ALDH2 Aldehyde dehydrogenase, mitochondrial in Sus scrofa

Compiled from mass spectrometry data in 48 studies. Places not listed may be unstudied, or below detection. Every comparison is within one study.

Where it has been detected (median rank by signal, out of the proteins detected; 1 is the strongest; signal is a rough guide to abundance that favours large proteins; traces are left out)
  liver; rank 28 of 1500 (1 study)
  liver; rank 66 of 3700 (2 studies, 28 to 100)
  anterior pituitary cells; rank 92 of 6400 (1 study)
  kidney; rank 78 of 3300 (1 study)
  monocyte-derived macrophages (Sus scrofa with Suid alphaherpesvirus 1); rank 20 of 200 (1 study)
  fermented sausage (Sus scrofa with Lactococcus lactis); rank 66 of 1900 (1 study)
  lung; rank 130 of 4600 (1 study)
  airway leukocytes; rank 120 of 2400 (1 study)
  jejunum; rank 150 of 3500 (1 study)
  monocyte-derived macrophages; rank 44 of 270 (2 studies, 19 to 69)
  monocyte-derived macrophages (Sus scrofa with African swine fever virus); rank 62 of 420 (2 studies, 34 to 90)
  lung lower lobe; rank 170 of 3200 (1 study)
  lung; rank 200 of 4200 (2 studies, 190 to 220)
  lung upper lobe; rank 180 of 2900 (1 study)
  bladder urothelium; rank 74 of 490 (1 study)
  retina; rank 84 of 630 (2 studies, 73 to 95)
  pancreas; rank 310 of 6500 (2 studies, 260 to 360)
  duodenum; rank 240 of 3500 (1 study)
  granulosa cells; rank 250 of 3700 (2 studies, 60 to 440)
  stomach pylorus; rank 230 of 3000 (1 study)
  jejunum; rank 170 of 1300 (1 study)
  peripheral blood mononuclear cells; rank 260 of 2800 (1 study)
  WSL cells; rank 310 of 3300 (2 studies, 240 to 370)
  pituitary gland; rank 440 of 6400 (1 study)
  glomerulus; rank 200 of 1400 (1 study)
  ileum; rank 320 of 3300 (1 study)
  cerebral cortex; rank 400 of 4600 (1 study)
  caudate nucleus; rank 430 of 5100 (1 study)
  jejunum (Sus scrofa domesticus with Porcine epidemic diarrhea virus); rank 230 of 1300 (1 study)
  stomach fundus; rank 320 of 2400 (1 study)
  distal colon; rank 380 of 3200 (1 study)
  biceps femoris muscle; rank 200 of 910 (1 study)
  triceps brachii muscle; rank 210 of 950 (1 study)
  small intestine submucosa; rank 260 of 1300 (1 study)
  skeletal muscle; rank 310 of 1800 (4 studies, 210 to 740)
  endometrium; rank 530 of 5100 (1 study)
  pancreatic ductal organoids; rank 760 of 8300 (1 study)
  cecum; rank 500 of 3500 (1 study)
  oocytes; rank 360 of 1700 (1 study)
  sperm; rank 380 of 1700 (1 study)
  sperm; rank 380 of 1500 (2 studies, 370 to 390)
  vocal fold; rank 440 of 1600 (1 study)
  skeletal muscle; rank 330 of 780 (1 study)
  proximal colon; rank 700 of 3500 (1 study)
  skeletal muscle (upper arm); rank 530 of 1600 (1 study)
  artery; rank 630 of 2100 (1 study)
  skeletal muscle (thigh); rank 590 of 1700 (1 study)
  breast; rank 690 of 2200 (1 study)
  longissimus dorsi muscle; rank 1200 of 5100 (1 study)
  muscle satellite cells; rank 870 of 2700 (1 study)
  left atrium; rank 1200 of 5200 (1 study)
  right atrium; rank 1300 of 5200 (1 study)
  adenohypophysis; rank 1000 of 2600 (1 study)
  IPEC-J2 cells; rank 930 of 2000 (1 study)
  IPEC-J2 cells (Sus scrofa with Salmonella enterica); rank 980 of 2100 (1 study)
  left ventricle; rank 1500 of 5000 (1 study)
  right ventricle; rank 1900 of 5000 (1 study)

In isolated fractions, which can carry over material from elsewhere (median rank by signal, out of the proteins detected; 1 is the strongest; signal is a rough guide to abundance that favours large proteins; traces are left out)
  liver, microsomes; rank 13 of 1600 (1 study)
  kidney, cytosol; rank 43 of 1600 (1 study)
  liver, cytosol; rank 43 of 1300 (1 study)
  liver, microsomes; rank 55 of 1000 (2 studies, 41 to 69)
  artery, decellularized extracellular matrix; rank 590 of 2400 (1 study)

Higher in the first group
  6 months vs 0 months old, large-body Lijiang pigs — longissimus dorsi muscle of large-body Lijiang pigs — 3.6-fold (n=3)
  6 months vs 0 months old, small-body Lijiang pigs — longissimus dorsi muscle of small-body Lijiang pigs — 2.4-fold (n=3)

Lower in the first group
  postnatal day 7 vs adult — liver microsomes of Göttingen minipigs — 2.1-fold (n=4)
  postnatal day 3 vs adult — liver microsomes of Göttingen minipigs — 2.5-fold (n=4)
  postnatal day 1 vs adult — liver microsomes of Göttingen minipigs — 2.5-fold (n=4)
  gestational day 108 vs adult — liver microsomes of Göttingen minipigs — 2.1-fold (n=4)

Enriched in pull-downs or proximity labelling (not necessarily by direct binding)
  VPS39-GFP pull-down vs GFP alone, ASFV-infected — anti-GFP pull-downs from porcine WSL lung-derived cells expressing VPS39-GFP vs anti-GFP pull-downs from porcine WSL lung-derived cells expressing GFP — 2.4-fold (n=4)

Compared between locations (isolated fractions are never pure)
  jejunum vs proximal colon — gastrointestinal mucus of adult pig — 1.3-fold higher (n=3)